# 10-Heptadecenoic acid

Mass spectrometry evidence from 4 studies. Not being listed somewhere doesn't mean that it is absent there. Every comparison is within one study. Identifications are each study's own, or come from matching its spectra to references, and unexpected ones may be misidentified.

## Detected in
- feces (Homo sapiens)  1 study
- blood plasma (Homo sapiens)  1 study
- blood serum (Mus musculus)  1 study
- cortex (Mus musculus)  1 study
- hippocampus (Mus musculus)  1 study